Rgl2, Ral guanine nucleotide dissociation stimulator-like 2 in Mus musculus

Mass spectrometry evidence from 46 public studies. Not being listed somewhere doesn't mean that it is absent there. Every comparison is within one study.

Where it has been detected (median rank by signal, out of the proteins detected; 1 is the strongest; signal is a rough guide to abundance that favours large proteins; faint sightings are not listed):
• liver endothelial cells  rank 1100 of 4100 (1 study)
• bEnd.3 cells  rank 1900 of 5300 (2 studies, 1400 to 2300)
• liver sinusoidal endothelial cells  rank 2300 of 6500 (1 study)
• heart left ventricle  rank 2700 of 4600 (2 studies, 2000 to 3400)
• glomeruli  rank 4200 of 9700 (1 study)
• gonadal white adipocytes  rank 4200 of 7600 (1 study)
• lung  rank 4000 of 6600 (9 studies, middle half 3500 to 4300)
• brown adipose tissue  rank 3900 of 6300 (2 studies, 2700 to 5200)
• peritoneal macrophages  rank 4100 of 6800 (1 study)
• bone marrow-derived macrophages  rank 4000 of 6400 (2 studies, 3600 to 4400)
• large intestine  rank 4400 of 7300 (1 study)
• stomach  rank 4400 of 7100 (1 study)
• glomerulus  rank 4200 of 6300 (1 study)
• adipose tissue  rank 4300 of 6500 (1 study)
• cortical neurons  rank 4900 of 8600 (1 study)
• mast cells  rank 4300 of 6600 (1 study)
• blood myeloid cells  rank 4200 of 6000 (1 study)
• bone marrow  rank 4200 of 6200 (1 study)
• visceral adipose tissue  rank 5100 of 8700 (1 study)
• subcutaneous adipose tissue  rank 5100 of 8700 (1 study)
• brain endothelial cells  rank 4800 of 7200 (1 study)
• lung fibroblasts  rank 4800 of 7100 (1 study)
• kidney  rank 5500 of 8700 (2 studies, 4400 to 6700)
• podocytes  rank 5100 of 7400 (1 study)
• pancreas  rank 5400 of 7900 (1 study)
• kidney glomerulus  rank 5700 of 8800 (1 study)
• BV-2 cells  rank 5500 of 8100 (1 study)
• spinal cord stem cell cultures  rank 5400 of 7700 (1 study)
• liver  rank 6400 of 11000 (1 study)
• hippocampus  rank 5800 of 8400 (1 study)
• brain  rank 6500 of 11000 (1 study)
• thalamus  rank 6100 of 8800 (1 study)

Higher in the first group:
• primary B cells from mouse lymph nodes | MYCi361 vs untreated, both activated | 1.7-fold (n=3)
• oocytes isolated from mouse ovaries | postnatal day 5 vs day 2 | quantified only in P5 (n=6)
• sorted male germ cells from mouse testis | early pachytene vs zygotene spermatocytes | quantified only in Early pachytene (n=3)

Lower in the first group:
• primary B cells from mouse lymph nodes | activated vs naive | 6.1-fold (n=3)
• CD19+ B cells sorted from lymph nodes of adult C57BL/6 mice | LPS and IL-4 (24 h) vs naive | 3.8-fold (n=3)
• splenic CD23+ B cells from mice, purified and stimulated in vitro | TLR9 ligand added vs none, in wild-type B cells stimulated with anti-IgM and anti-CD40 | 1.4-fold (n=4)
• B cells purified from lymph nodes of adult C57BL/6 mice | anti-CD40 (40 h) vs naive | 2.3-fold (n=3)
• B cells purified from lymph nodes of adult C57BL/6 mice | anti-CD40 + IL-4 (40 h) vs naive | 7.2-fold (n=3)
• B cells purified from lymph nodes of adult C57BL/6 mice | anti-IgM (40 h) vs naive | 14-fold (n=3)
• B cells purified from lymph nodes of adult C57BL/6 mice | anti-IgM + anti-CD40 + IL-4 (40 h) vs naive | 18-fold (n=3)
• B cells purified from lymph nodes of adult C57BL/6 mice | anti-IgM + IL-4 (40 h) vs naive | 12-fold (n=3)
• brain of C57BL/6J mice | 4 weeks vs 1 week of age | 1.8-fold (n=9)
• EpCAM+ colonic epithelial cells sorted from distal colon of C57BL/6 mice | CRM12 C. rodentium-attached cells (6 dpi) vs uninfected | 1.4-fold (n=3)
• sciatic nerve of C57BL/6J mice | 14-week-old vs 4-week-old females | 1.7-fold (n=3)
• sorted male germ cells from mouse testis | zygotene vs leptotene spermatocytes | quantified only in Leptotene (n=3)
• sorted male germ cells from mouse testis | early diplotene vs late pachytene spermatocytes | quantified only in Late pachytene (n=3)

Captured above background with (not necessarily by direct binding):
• biotinylated proteins captured from hippocampal CA1 pyramidal neurons of mice | Homer1 intrabody-TurboID vs control TurboID | quantified only in Homer1-TurboID (n=4)

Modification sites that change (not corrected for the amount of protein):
• S619 phosphorylation (Q61193): mouse Ba/F3 pro-B cells expressing JAK2 V617F | Ybx1 shRNA knockdown vs non-targeting shRNA | 1.8-fold higher (n=4)
• S619 phosphorylation (Q61193): ULK1/ULK2 double knockout mouse embryonic fibroblasts | HBSS starvation (1 h) vs fed DMEM, in ULK1-re-expressing cells | 1.5-fold higher (n=5)